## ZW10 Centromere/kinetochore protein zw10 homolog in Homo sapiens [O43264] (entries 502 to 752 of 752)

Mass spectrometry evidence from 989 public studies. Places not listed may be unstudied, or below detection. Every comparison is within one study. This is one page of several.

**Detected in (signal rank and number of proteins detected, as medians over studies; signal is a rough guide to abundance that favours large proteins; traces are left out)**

  DKFZ-BT40 cells | no. 2800 of 5600 (1 study)
  blastocyst | no. 2900 of 5800 (1 study)
  pericytes (Homo sapiens with Human immunodeficiency virus 1 with Severe acute respiratory syndrome coronavirus 2) | no. 3000 of 6500 (1 study)
  brain microvascular endothelial cells | no. 2600 of 4900 (5 studies, 2200 to 2800)
  pericytes (Homo sapiens with Severe acute respiratory syndrome coronavirus 2) | no. 3100 of 6500 (1 study)
  A375R cells | no. 2900 of 5600 (1 study)
  HGEK-16 gingival keratinocytes (Homo sapiens with Aggregatibacter aphrophilus with Aggregatibacter actinomycetemcomitans) | no. 2200 of 3300 (1 study)
  SK-N-SH cells (Homo sapiens with Severe acute respiratory syndrome coronavirus 2) | no. 2600 of 4600 (1 study)
  diffuse intrinsic pontine glioma cells | no. 2200 of 3300 (1 study)
  intermediate monocytes | no. 2500 of 4100 (1 study)
  2102Ep cells | no. 2200 of 3200 (1 study)
  bronchial epithelial cells (Homo sapiens with Severe acute respiratory syndrome-related coronavirus) | no. 2900 of 5400 (1 study)
  bronchial epithelial cells | no. 2900 of 5500 (1 study)
  LX-2 cells | no. 3300 of 7300 (2 studies, 3000 to 3600)
  medulloblastoma | no. 3400 of 7700 (2 studies, 2500 to 4300)
  IGROV1 cells | no. 2800 of 5200 (1 study)
  melanoma | no. 3400 of 7400 (2 studies, 3300 to 3400)
  ACHN cells | no. 2300 of 3400 (1 study)
  left ventricle | no. 3100 of 6200 (3 studies, 2500 to 3800)
  differentiated neurons | no. 2200 of 3200 (1 study)
  CD8+ CAR-T cells | no. 3100 of 6400 (1 study)
  right atrium | no. 2900 of 5200 (2 studies, 2500 to 3200)
  thoracic aorta | no. 3300 of 6800 (1 study)
  microglia | no. 3400 of 7200 (1 study)
  Merkel cell carcinoma xenograft tumor (Homo sapiens with Mus musculus) | no. 4100 of 11000 (1 study)
  MDA-MB-415 cells | no. 2500 of 4000 (1 study)
  MNT-1 cells | no. 3000 of 5800 (2 studies, 2200 to 3800)
  Hep3B2.1-7 cells | no. 3200 of 6600 (1 study)
  nasal mucosa | no. 2500 of 4000 (1 study)
  monocyte-derived macrophages | no. 3100 of 5800 (4 studies, 1300 to 3100)
  A549-ACE2 cells (Homo sapiens with Severe acute respiratory syndrome-related coronavirus) | no. 3000 of 5700 (1 study)
  CD4+ CAR-T cells | no. 2900 of 5100 (1 study)
  OKF6/TERT1 cells | no. 2600 of 4100 (1 study)
  blood neutrophils | no. 2600 of 4200 (4 studies, 2300 to 2800)
  liver | no. 2900 of 5000 (12 studies, middle half 2600 to 3300)
  exocrine pancreas | no. 3100 of 5800 (2 studies)
  iPSC-derived midbrain progenitor cells | no. 3300 of 6700 (1 study)
  HFF cells infected with parasites (Toxoplasma gondii with Homo sapiens) | no. 2600 of 4000 (1 study)
  neutrophils | no. 2900 of 5000 (1 study)
  EGI-1 cells | no. 3100 of 5800 (1 study)
  AGS cells | no. 3000 of 5300 (3 studies, 2100 to 3000)
  liver spheroids | no. 3200 of 5900 (1 study)
  A431/CCKBR cells | no. 2400 of 3500 (1 study)
  pleura | no. 3100 of 5500 (1 study)
  aortic smooth muscle cells | no. 3000 of 5300 (1 study)
  left atrium | no. 3000 of 5300 (1 study)
  vertebra bone marrow | no. 3100 of 5400 (1 study)
  jejunal enterocytes | no. 3300 of 6200 (1 study)
  KURAMOCHI cells | no. 3000 of 5100 (1 study)
  peripheral blood mononuclear cells | no. 3300 of 6100 (4 studies, 1900 to 3600)
  pelvis | no. 3100 of 5400 (1 study)
  bronchial epithelial cells (Homo sapiens with Severe acute respiratory syndrome coronavirus 2) | no. 3100 of 5400 (1 study)
  THP-1 macrophages | no. 3100 of 5500 (5 studies, 1100 to 3500)
  iPSC-derived cardiomyocyte differentiation culture | no. 2800 of 4400 (1 study)
  transplanted colon organoids | no. 3500 of 6700 (1 study)
  monocytes | no. 2600 of 3900 (1 study)
  head and neck squamous cell carcinoma tumor | no. 4100 of 9200 (1 study)
  intestinal organoid monolayers (Homo sapiens with microbial community) | no. 3400 of 6300 (1 study)
  myotubes | no. 3000 of 4800 (1 study)
  mammary epithelial and breast cancer cell lines | no. 2800 of 4300 (1 study)
  MUTZ-3 cells | no. 2800 of 4200 (1 study)
  colon | no. 2900 of 4400 (3 studies, 2700 to 3600)
  lung | no. 3300 of 5800 (5 studies, 2100 to 3900)
  SK-MEL-2 cells | no. 3500 of 6600 (1 study)
  iPSC-derived cardioids | no. 2900 of 4600 (1 study)
  pancreatic islets | no. 3300 of 5800 (2 studies, 2900 to 3800)
  bile duct | no. 3000 of 4600 (1 study)
  low-grade serous ovarian carcinoma cell lines | no. 3200 of 5500 (1 study)
  lung tumor | no. 3600 of 6600 (3 studies, 1500 to 4100)
  white matter | no. 3600 of 6900 (1 study)
  limbal epithelial stem cells | no. 2800 of 4100 (1 study)
  tonsil | no. 3100 of 5000 (1 study)
  brain | no. 3100 of 4900 (2 studies, 2600 to 3500)
  AC16 cells (Homo sapiens with Severe acute respiratory syndrome coronavirus 2) | no. 2900 of 4400 (1 study)
  vertebra | no. 3400 of 5700 (1 study)
  KMS-34 cells | no. 3000 of 4700 (1 study)
  nasal epithelium ALI culture (Homo sapiens with Severe acute respiratory syndrome coronavirus 2) | no. 2900 of 4300 (1 study)
  pelvis bone marrow | no. 3400 of 5500 (1 study)
  stem cell-derived islets | no. 3100 of 4700 (1 study)
  induced hepatocytes | no. 3500 of 5900 (1 study)
  jejunal mucosa | no. 3700 of 6400 (1 study)
  NIH:OVCAR-3 cells | no. 3300 of 4900 (1 study)
  kidney tubulointerstitium | no. 3900 of 6800 (1 study)
  iPSC-derived midbrain dopaminergic neurons | no. 3900 of 6800 (2 studies)
  OVSAHO cells | no. 3300 of 5000 (1 study)
  double-positive cells | no. 3600 of 5800 (1 study)
  medulloblastoma tumor | no. 4400 of 8300 (1 study)
  substantia nigra | no. 3400 of 5000 (2 studies, 3300 to 3600)
  luminal progenitor cells | no. 3700 of 5800 (1 study)
  dentate gyrus | no. 3400 of 4900 (1 study)
  iPSC-derived dopaminergic neurons | no. 4600 of 8800 (1 study)
  CaOV3 cells | no. 3500 of 5000 (1 study)
  cardiac organoids | no. 4000 of 6600 (1 study)
  skull | no. 3500 of 5100 (1 study)
  breast tumor | no. 4000 of 6700 (1 study)
  memory T cells | no. 3700 of 5500 (1 study)
  liver metastasis | no. 4100 of 7000 (1 study)
  IMR-90 cells | no. 4300 of 7500 (1 study)
  temporal cortex | no. 3600 of 5300 (1 study)
  telencephalic organoids | no. 3900 of 5900 (1 study)
  midbrain organoids | no. 4000 of 6300 (1 study)
  breast | no. 4100 of 6600 (2 studies, 3200 to 5000)
  naive T cells | no. 3700 of 5400 (1 study)
  soleus muscle | no. 3900 of 5800 (1 study)
  neurons | no. 3900 of 5800 (1 study)

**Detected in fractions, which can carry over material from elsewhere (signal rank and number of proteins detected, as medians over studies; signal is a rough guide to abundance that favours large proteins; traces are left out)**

  HEK293T cells, REEP5-positive ER membrane vesicles | no. 170 of 3700 (1 study)
  SHEP21N cells, membranes | no. 290 of 3200 (1 study)
  retinal pigment epithelium, mitochondria-enriched fraction | no. 350 of 4100 (1 study)
  SUM159PT cells, lipid droplets | no. 160 of 620 (1 study)
  HEK293 cells, polysome fractions 9-10 | no. 340 of 2900 (1 study)
  PC-3 cells, membranes | no. 460 of 4600 (1 study)
  K562 cells, lysosomal insoluble fraction | no. 410 of 3600 (1 study)
  fibroblasts, organelles (Homo sapiens with Murine respirovirus) | no. 630 of 6700 (1 study)
  fibroblasts, organelles | no. 640 of 6700 (1 study)
  THP-1 macrophages, lipid droplets | no. 380 of 1600 (1 study)
  HEK293T cells, microsomes | no. 790 of 6400 (1 study)
  fibroblasts, cytosol | no. 780 of 6100 (1 study)
  fibroblasts, cytosol (Homo sapiens with Murine respirovirus) | no. 770 of 5900 (1 study)
  HEK293T cells, SEC61b-positive ER membrane vesicles | no. 420 of 1700 (1 study)
  K562 cells, mitochondria | no. 580 of 3100 (1 study)
  HEK293 cells, polysome fractions 11-20 | no. 600 of 2300 (1 study)
  HEK293 cells, soluble fraction | no. 840 of 4300 (1 study)
  ARH-77 cells, cell surface | no. 680 of 2500 (1 study)
  K562 cells, lysosomes | no. 840 of 3700 (1 study)
  naive pluripotent stem cells, chromatin | no. 1000 of 5600 (1 study)
  fibroblasts, nucleus | no. 1200 of 6600 (1 study)
  fibroblasts, nucleus (Homo sapiens with Murine respirovirus) | no. 1300 of 6600 (1 study)
  SU-DHL-5 cells, chromatin | no. 900 of 3400 (1 study)
  rhabdomyosarcoma cells, membranes | no. 1000 of 4500 (1 study)
  SK-N-BE(2)-C cells, plasma membrane | no. 1100 of 4900 (1 study)
  K562 cells, NP-40-soluble fraction | no. 1200 of 5400 (1 study)
  NLF cells, plasma membrane | no. 1200 of 4300 (1 study)
  HEK293F cells, cytoplasm | no. 1400 of 5700 (1 study)
  HCT116 cells, nucleus | no. 1200 of 4700 (1 study)
  neuroblastoma xenograft, plasma membrane | no. 1300 of 4400 (1 study)
  glioblastoma cells, mitochondria-associated membranes | no. 1800 of 7500 (1 study)
  A549 cells, early endosomes (Homo sapiens with Influenza A virus) | no. 1900 of 7400 (1 study)
  IMR-90 cells, insoluble fraction | no. 2000 of 7300 (1 study)
  A549 cells, late endosomes (Homo sapiens with Influenza A virus) | no. 2000 of 7200 (1 study)

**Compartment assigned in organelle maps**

  endoplasmic reticulum | liver, HEK293 cells, SGBS adipocytes, iNeurons, A549 cells

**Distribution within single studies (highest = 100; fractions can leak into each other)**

  KOPN-8 cells cell surface 100, BEL-1 cells cell surface 85, EBV B lymphoblastoid cells cell surface 83, RS4;11 cells cell surface 72, down to SUP-B15 cells cell surface 24
  SW1990 cells 100, AsPC-1 cells 64, Panc 10.05 cells 55, MIA PaCa-2 cells 43, down to HPAC cells 40
  bone marrow reticulocytes 100, reticulocytes 16
  fractions of HEK293T cells: REEP5-positive ER membrane vesicles 100, microsomes 20, whole 15
  fractions of HEK293T cells: SEC61b-positive ER membrane vesicles 100, microsomes 41, whole 30

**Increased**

  EBV infection (4 days) vs uninfected — primary B cells isolated from human peripheral blood and cultured — 1.5× (n=3)
  EBV infection (7 days) vs uninfected — primary B cells isolated from human peripheral blood and cultured — 1.5× (n=3)
  EBV infection (14 days) vs uninfected — primary B cells isolated from human peripheral blood and cultured — 1.4× (n=3)
  EBV infection (28 days) vs uninfected — primary B cells isolated from human peripheral blood and cultured — 1.4× (n=3)
  bone marrow (immature) reticulocytes vs circulating reticulocytes — human bone marrow reticulocytes vs human circulating reticulocytes isolated from peripheral blood — 4.4× (n=4)
  triple-negative breast tumor vs matched adjacent non-tumor tissue — surgically resected breast tissue from patients with triple-negative breast cancer — 1.6× (n=9)
  BT-549 triple-negative breast cancer cells vs non-tumorigenic MCF-10A cells — human BT-549 breast cancer cells vs human MCF-10A breast epithelial cells — 5.3× (n=9)
  MG132 vs DMSO in complete medium — human HEK293T cells — 2.2× (n=4)
  MG132 vs DMSO in cysteine-free medium — human HEK293T cells — 1.9× (n=4)
  ATG12 knockout vs wild type — human H9 embryonic stem cell-derived induced neurons at day 20 of differentiation — 1.5× (n=4)
  JC polyomavirus infection (day 14) vs mock infection — small extracellular vesicles from the supernatant of human iPSC-derived astrocytes — 2.3× (n=4)
  JC polyomavirus infection (day 21) vs mock infection — small extracellular vesicles from the supernatant of human iPSC-derived astrocytes — 2.8× (n=4)
  JC polyomavirus infection (day 28) vs mock infection — small extracellular vesicles from the supernatant of human iPSC-derived astrocytes — 2.8× (n=4)
  chronic BRAF-inhibitor resistant vs parental, both DMSO-treated — human K029A melanoma cells — 1.6× (n=3)
  TGF-β1 (48 h) vs untreated — culture medium of human kidney PDGFRβ+ mesenchymal cells — 1.5× (n=3)
  hepatocellular carcinoma tumor vs adjacent non-tumor tissue — liver tissue from patients with hepatocellular carcinoma — 1.6× (n=124)
  STARD7 shRNA knockdown vs control shRNA — human MCF7 breast cancer cells — 1.5× (n=3)
  MDA-MB-231 triple-negative breast cancer cells vs non-tumorigenic MCF-10A cells — human MDA-MB-231 breast cancer cells vs human MCF-10A breast epithelial cells — 7.7× (n=9)
  ONECUT2 induction with doxycycline vs uninduced — human NCI-H510 small cell lung cancer cells with doxycycline-inducible ONECUT2 — 1.7× (n=4)
  PC3 prostate cancer cells vs benign RWPE-1 cells, both in MEM — human PC3 prostate cancer cells vs human RWPE-1 benign prostate epithelial cells — 1.6× (n=3)
  day 18 vs day 0 of neuronal induction, 3D culture — human ReNcell neural stem cells differentiated into neurons — 1.5× (n=2)
  palbociclib alone (enlarged) vs palbociclib plus Torin1 for 6 days — human RPE1 cells arrested in G1 with palbociclib — 1.4× (n=3)

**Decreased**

  tazemetostat vs DMSO, wild-type HIV-1 infection — human CD4+ T cells infected in vitro with wild-type HIV-1 — 1.7× (n=6)
  cortical organoids (IDMA medium) vs undifferentiated iPSCs — 10-week cortical organoids differentiated from human induced pluripotent stem cells vs human induced pluripotent stem cells (UCLiOO017-A-1 line) — 3.2× (n=3)
  cortical organoids (BrainPhys medium) vs undifferentiated iPSCs — 10-week cortical organoids differentiated from human induced pluripotent stem cells vs human induced pluripotent stem cells (UCLiOO017-A-1 line) — 3× (n=3)
  Toxoplasma gondii infection vs uninfected — cultured human cells — 1.7× (n=6)
  60 days of differentiation vs undifferentiated stem cells — human neocortex-derived neuroepithelial stem cell cultures — 2× (n=3)
  90 days of differentiation vs undifferentiated stem cells — human neocortex-derived neuroepithelial stem cell cultures — 2× (n=3)
  20 µM berberine vs DMSO control — human HCT116 colon cancer cells — 2.2× (n=3, technical repeats)
  day 12 of hepatogenic differentiation vs day 0 undifferentiated — human induced pluripotent stem cells undergoing hepatogenic differentiation — 2× (n=4)
  day 12 of HC3X differentiation vs day 0 undifferentiated — human induced pluripotent stem cells undergoing hepatogenic differentiation — 2.4× (n=4)
  day 20 of HC3X differentiation vs day 0 undifferentiated — human induced pluripotent stem cells undergoing hepatogenic differentiation — 3.3× (n=4)
  day 7 vs day 0 of differentiation — human imBMEP-A immortalized bone marrow erythroid progenitor cells — 3.5× (n=8)
  Ngn2-induced neurons (18 days) vs hiPSCs — human hiPSC-derived Ngn2-induced neurons vs human hiPSCs — 2.6× (n=2)
  day 12 vs day 0 of neuronal differentiation — H9 human embryonic stem cells differentiating into induced neurons by NGN2 induction — 1.5× (n=2)
  9 days of differentiation vs undifferentiated iPSCs — human iPSC-derived NGN2-induced glial-free excitatory neurons (igNeurons) differentiated from iPSCs — 1.9× (n=3)
  day 40 neurons vs undifferentiated iPSCs — human iPSC-derived NGN2-induced glial-free excitatory neurons (igNeurons) differentiated from iPSCs — 1.8× (n=3)
  day 7 of neuronal induction vs undifferentiated iPSCs — human iPSC-derived cells carrying doxycycline-inducible NGN2, cultured feeder-free — 1.6× (n=3)
  day 60 vs day 5 of maturation, wild type — human iPSC-derived cardiomyocytes — 15× (n=3)
  day 60 vs day 5 of maturation, cTnC D65A mutant — human iPSC-derived cardiomyocytes — 4.9× (n=3)
  day 7 of neuronal differentiation vs undifferentiated iPSCs — human KOLF2.1J iPSCs differentiated into neurons in culture — 1.8× (n=5)
  day 10 of neuronal differentiation vs undifferentiated iPSCs — human KOLF2.1J iPSCs differentiated into neurons in culture — 2.9× (n=5)
  day 14 of neuronal differentiation vs undifferentiated iPSCs — human KOLF2.1J iPSCs differentiated into neurons in culture — 3× (n=5)
  day 21 of neuronal differentiation vs undifferentiated iPSCs — human KOLF2.1J iPSCs differentiated into neurons in culture — 2.6× (n=5)
  day 28 of neuronal differentiation vs undifferentiated iPSCs — human KOLF2.1J iPSCs differentiated into neurons in culture — 2.8× (n=5)
  day 11 of differentiation vs day 0 iPSCs — human Ff-I01 iPSCs differentiated into hepatocyte-like cells in 2D culture — 1.3× (n=3)
  day 15 of differentiation vs day 0, wild type — human LUHMES cells differentiated towards neurons in culture — 2.1× (n=3)
  palbociclib (7 days) vs DMSO — serum-free culture medium of human MDA-MB-231 breast cancer cells — 1.5× (n=3)
  doxycycline-induced EWSR1-FLI1 knockdown vs untreated — human MHH-ES-1 Ewing sarcoma cells with doxycycline-inducible EWSR1-FLI1 shRNA — 1.7× (n=3)
  day 3 vs day 0 of neuronal induction, 2D culture — human ReNcell neural stem cells differentiated into neurons — 1.3× (n=2)
  day 8 vs day 0 of neuronal induction, 2D culture — human ReNcell neural stem cells differentiated into neurons — 1.3× (n=2)
  FB23-2 (8 µM, 24 h) vs DMSO — patient-derived SU-DIPGXIII diffuse midline glioma cells — 1.5× (n=3)
  H2O2 (60 min) vs untreated — chromatin fraction of human U2OS cells — 1.8× (n=4)
  reconditioning with whole blood vs decellularized — tissue-engineered human veins — 1.5× (n=15)
  TA shRNA knockdown vs no knockdown, both with doxycycline for 9 days — human WaGa Merkel cell carcinoma cells — 1.6× (n=3)

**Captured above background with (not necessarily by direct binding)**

  calnexin-HA pull-down vs untagged-cell pull-down, mock-infected — anti-HA pull-downs of ER-enriched post-mitochondrial fractions from human A549 cells — quantified only in CNX-HA mock (n=6)
  GFP-ERCC1 pull-down vs GFP alone, untreated — anti-GFP pull-downs from human ERCC1-deficient cells expressing GFP constructs — quantified only in ERCC1 WT (n=4)
  TurboID-KCNK3 pull-down vs YFP or empty-vector control — streptavidin pull-downs of biotinylated proteins from human cells expressing TurboID constructs — 2.3× (n=4)
  TXNDC15-GFP pull-down vs control IP — GFP pull-downs from human cultured epithelial cells — quantified only in TXNDC15-GFP IP (n=2)
  wild-type Sec61b pull-down vs control pull-down — Sec61b pull-downs from human HEK293 cells — 22× (n=2)
  wild-type Sec61b pull-down with ER stress-inducing drug vs control pull-down — Sec61b pull-downs from human HEK293 cells — 22× (n=2)
  wild-type GCase pull-down vs empty vector control — anti-FLAG pull-downs from human Flp-In T-REx HEK293 cells inducibly expressing V5-FLAG-tagged GCase or empty vector — 4.8× (n=2)
  E326K GCase pull-down vs empty vector control — anti-FLAG pull-downs from human Flp-In T-REx HEK293 cells inducibly expressing V5-FLAG-tagged GCase or empty vector — 4.4× (n=2)
  L444P GCase pull-down vs empty vector control — anti-FLAG pull-downs from human Flp-In T-REx HEK293 cells inducibly expressing V5-FLAG-tagged GCase or empty vector — 4.8× (n=2)
  TurboID-CFTR WT pull-down vs non-transfected cells — streptavidin pull-downs of biotinylated proteins from human HEK293 cells — 3.9× (n=4)
  APEX2-ULK1 vs APEX2 alone, both with non-targeting siRNA — APEX2 proximity-labelling streptavidin pull-downs from human HEK293 Flp-In T-REx cells — 3.6× (n=3)
  alkyne probe ABP816 pull-down vs DMSO — streptavidin pull-downs of probe-labelled HEK293 cell lysate — 2.5× (n=3)
  GFP-NRBP1 pull-down vs wild-type cells (no GFP), untreated — anti-GFP pull-downs from human HEK293 cells — 2.2× (n=5, technical repeats)
  anti-CCT3 IP vs mock IgG IP, cytoplasmic fraction — pull-downs from the cytoplasmic fraction of DSP-crosslinked human HEK293-F cells — 2.6× (n=4)
  anti-TOMM20 antibody vs control IgG — antibody-guided proximity-labeling pull-downs from human HEK293T cells — 8× (n=3)
  ARL6IP1-FAM134B heterodimer (V1-ARL6IP1/V2-FAM134B) pull-down vs Venus control — GFP-Trap pull-downs from human HEK293T cells transiently expressing split-Venus constructs — 2.5× (n=3)
  FAM134C homodimer pull-down vs Venus fragments alone — anti-GFP pull-downs from human HEK293T cells transiently expressing split-Venus fragments — quantified only in FAM134C homodimer (n=3)
  FAM134B BiCAP pull-down vs control vector pull-down — anti-GFP BiCAP pull-downs from human HEK293T cells co-expressing V1 and V2 constructs — 2× (n=3)
  FAM134B BiCAP pull-down vs control vector pull-down, both with Torin 1 — anti-GFP BiCAP pull-downs from human HEK293T cells co-expressing V1 and V2 constructs — 2.5× (n=3)
  AKAP2 pull-down vs empty vector pull-down — Strep-Tactin pull-downs from human HEK293T cells — quantified only in AKAP2 bait (n=3)
  TOMM22-FLAG pull-down vs empty vector pull-down — anti-FLAG pull-downs from mitochondria of human HEK293T cells — 2.3× (n=4)
  FLAG-BAD pull-down vs empty vector pull-down — anti-FLAG pull-downs from human HKE3 colon cancer cells — 5.2× (n=6)
  mEGFP-SEC22B pull-down vs mEGFP alone pull-down — GFP-Trap pull-downs from lentivirally transduced human HUVECs — 24× (n=3)
  anti-FUS IP vs anti-Flag control IP, wild-type, arsenite-stressed — immunoprecipitates from human induced pluripotent stem cells — quantified only in WT arsenite FUS IP (n=3)
  EV RNA-tagged pull-down vs control, 3 h co-incubation — RNA-binding protein pull-downs from human Jurkat T cells co-incubated with EVs from RBE cells — 3.7× (n=3)
  GFP-TSPN6 pull-down vs GFP alone — anti-GFP pull-downs from human MCF-7 cells overexpressing GFP-tagged proteins vs anti-GFP pull-downs from human MCF-7 cells overexpressing GFP — 5.5× (n=4)
  Flag-UBL3 pull-down vs Flag empty vector — anti-FLAG pull-downs from human MDA-MB-231 cells — 21× (n=3)
  Flag-UBL3 pull-down vs Flag-UBL3 C113/114A mutant pull-down — anti-FLAG pull-downs from human MDA-MB-231 cells — 9.2× (n=3)
  IFNAR1-TurboID vs Lyn11-GFP-TurboID, both with IFN-α2 for 60 min — streptavidin pull-downs of biotinylated proteins from human MRC-5/hTERT lung fibroblasts expressing TurboID fusions — quantified only in IFNAR1 60 min (n=3)
  SLAP-Flag pull-down vs control pull-down — anti-Flag pull-downs from human SW620 colorectal cancer cells — 3.8× (n=3)
  GFP-FAM134B pull-down vs GFP alone — anti-GFP pull-downs from human U2OS cells — quantified only in FAM134B DMSO (n=3)

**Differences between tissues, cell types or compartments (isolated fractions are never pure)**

  primary adipocytes vs stromal vascular fraction — Homo sapiens — 1.6× higher (n=7)
  membrane/organelle fraction vs cytosol, resting cells — Homo sapiens CD4+ T cells — 3.5× higher (n=3)
  isolated cerebral vessels vs bulk cortical tissue — cortical brain tissue of healthy adult humans — 4.8× higher (n=4)
  nuclear vs cytoplasmic fraction, mock-infected — Homo sapiens foreskin fibroblasts — 5× lower (n=3)
  nuclear fraction vs cytoplasmic fraction — Homo sapiens HEK293F cells — 1.7× lower (n=4)
  hepatic stellate cells vs hepatocytes — Homo sapiens — 3× higher (n=3)
  HLE cells vs PH5CH hepatocytes — Homo sapiens — 1.6× higher (n=3)
  Huh-7 Lunet hepatoma cells vs HEK293 cells — Homo sapiens — 2× lower (n=4)
  nucleus vs cytosol — human neural stem cells — 1.6× lower (n=4)
  hSYN1::dTomato+ neurons vs SOX2::EGFP+ progenitors at day 60 — Homo sapiens — 1.4× lower (n=3)
  PC3 vs 22RV1 cells, both vehicle controls in full medium — Homo sapiens — 1.8× higher (n=2)
  RKO cells vs iPSCs — Homo sapiens — 1.5× lower (n=3)
  extracellular vesicles vs whole cell lysate — Homo sapiens trophectoderm stem cells — 1.5× lower (n=6)

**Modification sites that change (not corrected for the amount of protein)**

  K44 acetylation (O43264): HDAC3 knockout with catalytically inactive HDAC3 vs wild type — human HAP1 cells — 1.4× lower (n=3)
  S12 phosphorylation (O43264): 10% serum (10 min) vs untreated — human cardiac myocytes (HCM) in culture — 7.8× higher (n=4)
  S12 phosphorylation (O43264): 10% serum (10 min) vs untreated — human HaCaT cells — 8.8× higher (n=4)
  S3 phosphorylation (O43264): vvDD-IL2 vaccinia virus infection vs mock — human PANC-1 pancreatic carcinoma cells — 1.9× higher (n=4)
  T438 phosphorylation (O43264): USP7 inhibitor (2 h) vs untreated — human retinal pigment epithelial cells — 3.2× higher (n=3)
  T438 phosphorylation (O43264): USP7 inhibitor (4 h) vs untreated — human retinal pigment epithelial cells — 4.4× higher (n=2)
  Y716 phosphorylation (O43264): 10% serum (10 min) vs untreated — human cardiac myocytes (HCM) in culture — 16× higher (n=4)